**Cryptococcus neoformans wild-type proteome in host-like DMEM at 37°C and 5% CO2 versus rich YPD at 30°C [1-215 of 645]**

Wild-type Cryptococcus neoformans KN99 cells were grown either in rich YPD medium at 30°C in room air or in DMEM tissue culture medium at 37°C with 5% CO2. The latter condition mimics key features of the mammalian host, so the comparison combines changes in nutrients, temperature and CO2. Under such conditions the fungus is known to enlarge its capsule and remodel its cell wall.

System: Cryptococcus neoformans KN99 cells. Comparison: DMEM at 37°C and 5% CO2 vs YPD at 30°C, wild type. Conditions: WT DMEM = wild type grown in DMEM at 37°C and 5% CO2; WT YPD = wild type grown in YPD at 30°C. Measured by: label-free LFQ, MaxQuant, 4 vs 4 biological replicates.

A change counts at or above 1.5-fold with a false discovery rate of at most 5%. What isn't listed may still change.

Of 2142 proteins tested, 315 were higher and 330 lower in “WT DMEM” than in “WT YPD”.

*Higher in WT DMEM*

| gene | protein | fold change | same direction in | q |
| --- | --- | --- | --- | --- |
| CNAG_02685 | FAS1 domain-containing protein | 24× | 4/4 | 0.001 |
| CNAG_06917 | Thiol-specific antioxidant protein 3 | 23× | 4/4 | 3e-06 |
| CNAG_03143 | Uncharacterized protein | 23× | 4/4 | 1e-05 |
| CNAG_01796 | Uncharacterized protein | 22× | 4/4 | 0.0002 |
| CNAG_01446 | Heat shock protein 9/12 | 19× | 4/4 | 1e-05 |
| CNAG_02070 | Uncharacterized protein | 17× | 4/4 | 0.0001 |
| CNAG_04322 | Uncharacterized protein | 13× | 4/4 | 0.0002 |
| CNAG_04625 | Cerevisin | 12× | 4/4 | 0.0009 |
| CNAG_07442 | Phosphatidylglycerol/phosphatidylinositol transfer protein | 11× | 3/3 | 5e-05 |
| CNAG_03667 | Uncharacterized protein | 10× | 4/4 | 0.0002 |
| CNAG_07745 | alcohol dehydrogenase | 9.2× | 4/4 | 3e-06 |
| CNAG_00485 | Uncharacterized protein | 8.1× | 4/4 | 0.007 |
| CTR4 | Copper transport protein CTR4 | 7.9× | 4/4 | 0.007 |
| CNAG_03644 | CAP64 gene product-related | 7.5× | 4/4 | 0.01 |
| CNAG_07765 | General stress protein FMN-binding split barrel domain-containing protein | 7.3× | 4/4 | 3e-05 |
| CNAG_00465 | Uncharacterized protein | 6.9× | 4/4 | 0.0002 |
| CNAG_00581 | Saccharopepsin | 6.9× | 4/4 | 0.0008 |
| CNAG_00919 | Carboxypeptidase | 6.7× | 4/4 | 0.002 |
| CNAG_06336 | glucan endo-1,3-beta-D-glucosidase | 6.6× | 3/3 | 0.0003 |
| CNAG_05939 | Uncharacterized protein | 6.3× | 4/4 | 0.0007 |
| CNAG_03002 | Uncharacterized protein | 6.2× | 4/4 | 0.0002 |
| CNAG_00848 | DUF6987 domain-containing protein | 5.8× | 4/4 | 4e-05 |
| CNAG_01879 | Carboxypeptidase | 5.8× | 3/3 | 0.0008 |
| CNAG_00264 | Nuclease I | 5.7× | 4/4 | 0.002 |
| CNAG_06694 | 5-hydroxyisourate hydrolase | 5.3× | 3/3 | 0.04 |
| CNAG_00637 | cystathionine beta-synthase | 5.1× | 4/4 | 0.007 |
| CNAG_02344 | uracil phosphoribosyltransferase | 5× | 4/4 | 0.004 |
| CNAG_04106 | Uncharacterized protein | 5× | 4/4 | 0.02 |
| CNAG_01307 | Endoplasmic reticulum transmembrane protein | 5× | 4/4 | 0.0002 |
| CNAG_03058 | CsbD-like domain-containing protein | 4.9× | 4/4 | 0.0002 |
| CNAG_02197 | Pinin/SDK/MemA protein domain-containing protein | 4.9× | 2/2 | 0.0007 |
| CNAG_04269 | Peptide hydrolase | 4.9× | 4/4 | 0.03 |
| CNAG_06666 | Alpha-1,4 glucan phosphorylase | 4.8× | 4/4 | 3e-05 |
| CNAG_01585 | Uncharacterized protein | 4.5× | 4/4 | 0.007 |
| CNAG_03688 | Uncharacterized protein | 4.4× | 4/4 | 0.0008 |
| CNAG_02473 | Endoplasmic reticulum protein | 4.4× | 4/4 | 0.0004 |
| CNAG_05312 | Macrofage activating glycoprotein | 4.3× | 3/3 | 0.003 |
| CNAG_00735 | aldehyde dehydrogenase (NAD(+)) | 4.3× | 4/4 | 0.006 |
| CNAG_06501 | 1,3-beta-glucanosyltransferase | 4.2× | 3/3 | 0.001 |
| CNAG_00970 | Phosphatidate cytidylyltransferase | 4.2× | 4/4 | 0.0004 |
| CNAG_07509 | Xaa-Pro aminopeptidase | 4.2× | 2/2 | 0.02 |
| CNAG_04219 | Lactoylglutathione lyase | 4.2× | 4/4 | 0.0002 |
| CNAG_06075 | Ribosome maturation protein SDO1/SBDS N-terminal domain-containing protein | 4.2× | 4/4 | 3e-05 |
| CNAG_00655 | Large subunit acidic ribosomal protein P1 | 4.2× | 4/4 | 0.0003 |
| CNAG_06511 | Uncharacterized protein | 4.2× | 4/4 | 6e-05 |
| CNAG_01464 | nitric oxide dioxygenase | 4× | 4/4 | 0.0002 |
| CNAG_03873 | Uncharacterized protein | 3.9× | 3/3 | 0.001 |
| CNAG_03935 | Endothelin-converting enzyme | 3.9× | 4/4 | 0.0003 |
| CNAG_01341 | Mannose-6-phosphate isomerase, variant | 3.9× | 4/4 | 0.001 |
| CNAG_03627 | Peptidyl-prolyl cis-trans isomerase | 3.8× | 4/4 | 0.0006 |
| CNAG_00829 | E3 ubiquitin ligase complex SCF subunit | 3.8× | 4/4 | 0.002 |
| AOX1 | Alternative oxidase, mitochondrial | 3.8× | 4/4 | 0.002 |
| CNAG_05090 | Quinone oxidoreductase | 3.8× | 4/4 | 0.001 |
| CNAG_06109 | Uncharacterized protein | 3.7× | 4/4 | 7e-05 |
| CNAG_00984 | Glucose and ribitol dehydrogenase | 3.7× | 4/4 | 0.0002 |
| CNAG_06433 | AMP-binding protein | 3.6× | 4/4 | 0.04 |
| CNAG_06404 | Uncharacterized protein | 3.6× | 4/4 | 0.001 |
| CNAG_06905 | Cytoplasmic protein | 3.6× | 4/4 | 0.0004 |
| CNAG_02655 | Isomerase YbhE | 3.5× | 4/4 | 0.0007 |
| CDA1 | Chitin deacetylase 1 | 3.5× | 4/4 | 0.004 |
| CNAG_01031 | Protein YOP1 | 3.5× | 4/4 | 0.001 |
| CNAG_04981 | Catalase | 3.4× | 4/4 | 0.01 |
| CNAG_03113 | Trehalose synthase | 3.4× | 4/4 | 8e-05 |
| CNAG_04478 | Uncharacterized protein | 3.3× | 4/4 | 0.003 |
| CNAG_04737 | Sulfatase-modifying factor enzyme domain-containing protein | 3.3× | 4/4 | 0.02 |
| CNAG_06923 | Phosphoketolase | 3.3× | 4/4 | 4e-05 |
| CNAG_01291 | Nucleic acid-binding protein | 3.3× | 4/4 | 0.0001 |
| CNAG_01102 | Oxidoreductase | 3.2× | 4/4 | 0.001 |
| CNAG_04206 | CENP-V/GFA domain-containing protein | 3.2× | 4/4 | 0.01 |
| CNAG_07309 | Protein DOM34 homolog | 3.2× | 4/4 | 0.006 |
| CNAG_02201 | WH2 domain-containing protein | 3.2× | 3/3 | 0.01 |
| CNAG_06238 | Glutathione S-transferase | 3.2× | 4/4 | 0.02 |
| CNAG_00165 | S-methyl-5'-thioadenosine phosphorylase | 3.1× | 4/4 | 0.0002 |
| CNAG_03069 | Hydrolase | 3.1× | 4/4 | 0.002 |
| CNAG_01893 | Glutathione S-transferase omega-like 2 | 3.1× | 4/4 | 0.002 |
| CNAG_03677 | Uncharacterized protein | 3.1× | 4/4 | 0.0002 |
| CNAG_05215 | BSD domain-containing protein | 3.1× | 4/4 | 0.0007 |
| CNAG_00531 | Potassium/sodium efflux P-type ATPase, fungal-type | 3.1× | 4/4 | 0.01 |
| CNAG_06606 | Rho family protein | 3.1× | 4/4 | 0.002 |
| CNAG_02181 | Dihydrokaempferol 4-reductase | 3× | 4/4 | 0.0004 |
| CNAG_00536 | NADH dehydrogenase [ubiquinone] 1 alpha subcomplex subunit 1 | 2.9× | 3/3 | 0.02 |
| CNAG_00318 | Actin-related protein 2/3 complex subunit 5 | 2.9× | 3/3 | 0.03 |
| CNAG_02751 | Short-chain dehydrogenase | 2.9× | 4/4 | 0.0005 |
| CNAG_04475 | Phosphoglycerate mutase | 2.9× | 3/3 | 0.001 |
| CNAG_05820 | Tryptophan aminotransferase | 2.9× | 4/4 | 0.001 |
| CNAG_02106 | Mitochondrial intermembrane space import and assembly protein 40 | 2.8× | 4/4 | 0.001 |

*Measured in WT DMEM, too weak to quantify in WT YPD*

| gene | protein | replicates detected |
| --- | --- | --- |
| CNAG_04899 | Cytoplasmic protein | 4/4 |
| CNAG_04735 | Extracellular metalloproteinase | 4/4 |
| CNAG_04753 | Gluconolactonase | 4/4 |
| CNAG_01743 | Uncharacterized protein | 4/4 |
| CNAG_02225 | glucan 1,3-beta-glucosidase | 4/4 |
| CNAG_02118 | Uncharacterized protein | 4/4 |
| CNAG_02001 | Inositol-polyphosphate 5-phosphatase | 4/4 |
| CNAG_03187 | Protoporphyrinogen oxidase | 4/4 |
| CMT2 | Copper metallothionein 2 | 4/4 |
| CNAG_04027 | Uncharacterized protein | 4/4 |
| CNAG_06785 | Kynurenine 3-monooxygenase | 4/4 |
| CNAG_05264 | alpha-amylase | 4/4 |
| CNAG_06750 | Endoplasmic reticulum junction formation protein lunapark | 4/4 |
| CNAG_00711 | DUF427 domain-containing protein | 4/4 |
| CNAG_06866 | Uncharacterized protein | 4/4 |
| CNAG_05632 | MRH domain-containing protein | 4/4 |
| CNAG_00309 | Membrane protein | 4/4 |
| CNAG_02281 | Uncharacterized protein | 4/4 |
| CNAG_00834 | Phosphatidylserine decarboxylase | 4/4 |

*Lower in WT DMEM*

| symbol | protein | fold change | same direction in | q |
| --- | --- | --- | --- | --- |
| CNAG_01130 | C3H1-type domain-containing protein | 83× | 3/3 | 2e-06 |
| CNAG_04313 | NADPH2 dehydrogenase | 31× | 3/3 | 0.0002 |
| CNAG_07359 | Atypical/ABC1/ABC1-C protein kinase | 16× | 2/2 | 0.0002 |
| CNAG_06633 | Small subunit ribosomal protein S15 | 11× | 3/3 | 0.0004 |
| CNAG_06534 | 3-hydroxy-3-methylglutaryl coenzyme A reductase | 9.9× | 2/2 | 0.0002 |
| CNAG_02701 | BAG domain-containing protein | 9.6× | 3/3 | 0.0005 |
| CNAG_06688 | Mitofusin | 9.5× | 3/3 | 0.0001 |
| CNAG_02359 | 40S ribosomal protein S25 | 9.3× | 2/2 | 0.04 |
| CNAG_03311 | Hydroxymethylglutaryl-CoA synthase | 8.2× | 4/4 | 7e-05 |
| CNAG_00603 | Pre-rRNA-processing protein PNO1 | 8× | 2/2 | 0.0004 |
| AFR1 | ABC multidrug transporter AFR1 | 7.9× | 4/4 | 0.004 |
| CNAG_06544 | Non-histone chromosomal protein 6 | 7.3× | 2/2 | 0.001 |
| CNAG_05402 | Protein CMS1 | 6.8× | 2/2 | 0.0005 |
| CNAG_02074 | Mitochondrial-processing peptidase subunit alpha | 6.5× | 4/4 | 0.0001 |
| NOG2 | Nucleolar GTP-binding protein 2 | 6.3× | 4/4 | 0.0001 |
| CNAG_00960 | RNA helicase | 6.1× | 4/4 | 0.004 |
| NOP7 | Pescadillo homolog | 6.1× | 4/4 | 0.0002 |
| CNAG_04155 | Small nuclear ribonucleoprotein E | 5.8× | 2/2 | 0.0008 |
| CNAG_03303 | 40S ribosomal protein S27 | 5.7× | 4/4 | 0.003 |
| CNAG_04376 | Protein KRI1 | 5.4× | 2/2 | 0.009 |
| CNAG_02285 | Nucleoside diphosphate kinase | 5.3× | 4/4 | 2e-05 |
| CNAG_06948 | Essential nuclear protein 1 | 4.8× | 4/4 | 0.0008 |
| CNAG_06644 | C-22 sterol desaturase | 4.7× | 4/4 | 0.007 |
| CNAG_04749 | Ca3427-like PBP 2 domain-containing protein | 4.5× | 4/4 | 0.002 |
| CNAG_01834 | Tudor domain-containing protein | 4.4× | 3/3 | 0.004 |
| CNAG_02546 | Transferase | 4.3× | 4/4 | 0.0004 |
| CNAG_02136 | Small subunit ribosomal protein S6 | 4.2× | 4/4 | 0.0007 |
| CNAG_04079 | HAT1-interacting factor 1 | 4.2× | 4/4 | 0.001 |
| CNAG_00232 | Large subunit ribosomal protein L30e | 4.2× | 4/4 | 0.0005 |
| CNAG_06997 | tRNA-dihydrouridine(47) synthase [NAD(P)(+)] | 4.1× | 4/4 | 0.0009 |
| CNAG_01899 | Prefoldin alpha subunit | 4.1× | 3/3 | 0.001 |
| GUA1 | GMP synthase [glutamine-hydrolyzing] | 4× | 4/4 | 0.001 |
| CNAG_01717 | Cell differentiation protein rcd1 | 4× | 4/4 | 0.0008 |
| CNAG_02534 | 2'-phosphotransferase | 4× | 2/2 | 0.001 |
| CNAG_06621 | biotin synthase | 3.9× | 2/2 | 0.002 |
| CNAG_00504 | Peptidyl-prolyl cis-trans isomerase | 3.9× | 3/3 | 0.003 |
| CNAG_01170 | Small subunit ribosomal protein S17 | 3.8× | 4/4 | 0.0001 |
| CNAG_01455 | Large ribosomal subunit protein eL39 | 3.8× | 4/4 | 0.04 |
| CNAG_04052 | DNA replication licensing factor MCM5 | 3.8× | 4/4 | 0.0004 |
| CNAG_01976 | Large subunit ribosomal protein L23 | 3.6× | 4/4 | 0.0002 |
| CNAG_03168 | assimilatory sulfite reductase (NADPH) | 3.5× | 4/4 | 0.0002 |
| CNAG_00764 | ATP-dependent RNA helicase | 3.5× | 2/2 | 0.003 |
| CNAG_00752 | Transducin family protein | 3.5× | 2/2 | 0.02 |
| CNAG_06468 | Nucleolar GTP-binding protein 1 | 3.5× | 4/4 | 0.004 |
| CNAG_01683 | Monosaccharide transporter | 3.5× | 3/3 | 0.002 |
| CNAG_01650 | Large subunit ribosomal protein L7 | 3.5× | 4/4 | 0.005 |
| CNAG_01863 | ATP-dependent helicase STH1/SNF2 | 3.4× | 4/4 | 0.002 |
| CNAG_01704 | Mechanosensitive ion channel protein | 3.3× | 2/2 | 0.002 |
| CNAG_06864 | Uncharacterized protein | 3.3× | 2/2 | 0.009 |
| CNAG_05401 | SYO1-like TPR repeats domain-containing protein | 3.3× | 4/4 | 0.004 |
| HOM3 | Aspartokinase | 3.3× | 4/4 | 0.008 |
| CNAG_05525 | 40S ribosomal protein S26 | 3.3× | 4/4 | 0.0001 |
| CNAG_00427 | Type 2C protein Phosphatase | 3.2× | 2/2 | 0.03 |
| CNAG_02030 | Glyoxal oxidase | 3.2× | 4/4 | 0.001 |
| CNAG_01880 | Uncharacterized protein | 3.2× | 2/2 | 0.006 |
| CNAG_07676 | ATP-dependent RNA helicase DBP2-A | 3.2× | 4/4 | 0.0008 |
| CNAG_07502 | CTP synthase | 3.1× | 4/4 | 0.002 |
| CNAG_00899 | Pre-rRNA-processing protein RIX1 | 3.1× | 2/2 | 0.01 |
| CNAG_01794 | 2-hydroxyacid dehydrogenase | 3.1× | 2/2 | 0.02 |
| CNAG_01599 | Small ribosomal subunit protein uS7 domain-containing protein | 3.1× | 3/3 | 0.01 |
| CNAG_05899 | Pyrroline-5-carboxylate reductase | 3× | 4/4 | 0.008 |
| CNAG_00086 | tRNA (guanine(26)-N(2))-dimethyltransferase | 3× | 3/3 | 0.004 |
| CNAG_01092 | Uncharacterized protein | 3× | 4/4 | 0.006 |
| CNAG_01884 | Large subunit ribosomal protein L3 | 3× | 4/4 | 0.0001 |
| CNAG_04438 | Mini-chromosome maintenance complex-binding protein | 3× | 4/4 | 0.001 |
| CNAG_05556 | 60S ribosomal protein L38 | 3× | 4/4 | 0.01 |
| CNAG_06631 | Myosin heavy chain | 2.9× | 3/3 | 0.002 |
| TIF6 | Eukaryotic translation initiation factor 6 | 2.9× | 4/4 | 0.0004 |
| CNAG_04068 | Large subunit ribosomal protein L28e | 2.9× | 4/4 | 8e-05 |
| CNAG_01428 | Eukaryotic translation initiation factor 5A | 2.9× | 4/4 | 9e-05 |
| CNAG_03053 | Large subunit ribosomal protein L23 | 2.9× | 4/4 | 7e-05 |
| CNAG_04985 | Nascent polypeptide-associated complex subunit alpha | 2.9× | 4/4 | 0.001 |
| CNAG_06127 | Ribosome biogenesis protein NSA2 homolog | 2.9× | 4/4 | 0.002 |
| CNAG_02266 | NADH-quinone oxidoreductase subunit B 2 | 2.8× | 2/2 | 0.005 |
| CNAG_03931 | Translocase of outer membrane 40 kDa subunit | 2.8× | 4/4 | 0.02 |
| CNAG_02754 | 40S ribosomal protein S12 | 2.8× | 4/4 | 0.02 |
| CNAG_00779 | Large subunit ribosomal protein L27e | 2.8× | 4/4 | 0.0008 |
| CNAG_02354 | Large ribosomal subunit protein uL2m | 2.8× | 4/4 | 0.02 |
| CNAG_01894 | Aspartate-tRNA ligase | 2.8× | 3/3 | 0.02 |
| CNAG_06626 | RNA helicase | 2.8× | 4/4 | 0.0006 |
| CNAG_04303 | E3 ubiquitin protein ligase | 2.7× | 4/4 | 0.02 |
| CNAG_02920 | Hydrolase | 2.7× | 4/4 | 0.03 |
| CNAG_00819 | 40S ribosomal protein S30 | 2.7× | 4/4 | 0.0002 |
| RPS1 | Small ribosomal subunit protein eS1 | 2.7× | 4/4 | 6e-05 |
| CNAG_06474 | RNA-binding protein Musashi | 2.7× | 4/4 | 0.01 |

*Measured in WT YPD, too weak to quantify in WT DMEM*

| symbol | protein | replicates detected |
| --- | --- | --- |
| CNAG_06274 | Uncharacterized protein | 4/4 |
| CNAG_05007 | Translation initiation factor eIF2B subunit beta | 4/4 |
| CNAG_02961 | F-type H-transporting ATPase subunit J | 4/4 |
| CNAG_04914 | Small nuclear ribonucleoprotein G | 4/4 |
| DMT5 | DNA (cytosine-5-)-methyltransferase DMT5 | 4/4 |
| CNAG_00715 | Uncharacterized protein | 4/4 |
| CNAG_00722 | Large ribosomal subunit protein bL27m | 4/4 |
| CNAG_00562 | BTB domain-containing protein | 4/4 |
| CNAG_00018 | Zn(2)-C6 fungal-type domain-containing protein | 4/4 |
| CNAG_09003 | Small ribosomal subunit protein uS3m | 4/4 |
| CNAG_03541 | Protein phosphatase | 4/4 |
| CNAG_02455 | Choline transporter | 4/4 |
| CNAG_03081 | ATP-dependent RNA helicase | 4/4 |
| CNAG_03001 | Multiple RNA-binding domain-containing protein 1 | 4/4 |
| CNAG_02798 | HAD-like protein | 4/4 |
| CNAG_03839 | CCR4-NOT transcription complex subunit 4, variant 1 | 4/4 |
| CNAG_06441 | isoleucine--tRNA ligase | 4/4 |
| CNAG_04037 | DUF2423 domain-containing protein | 4/4 |
| CNAG_03584 | Prp8 binding protein | 4/4 |
| CNAG_06828 | Solute carrier family 36 (Proton-coupled amino acid transporter) | 4/4 |
| CNAG_01812 | Ribosome biogenesis protein RLP24 | 4/4 |
| CNAG_02396 | NF-kappa-B-activating protein C-terminal domain-containing protein | 4/4 |
| CNAG_00389 | Iron-sulfur cluster assembly factor IBA57 homolog, mitochondrial | 4/4 |
| CNAG_02036 | Sugar phosphate transporter domain-containing protein | 4/4 |
| CNAG_05635 | Large subunit ribosomal protein L19 | 4/4 |

Proteins for copper uptake and storage, the transporter CTR4 and metallothionein CMT2, rise in DMEM, as do many secreted hydrolases including cerevisin, saccharopepsin, carboxypeptidases and glucan-degrading enzymes. Ribosome biogenesis factors such as NOP7, NOG2, PNO1 and KRI1 and several ribosomal proteins fall, consistent with slower growth in host-like medium. Sterol pathway enzymes including HMG-CoA synthase and reductase are also lower.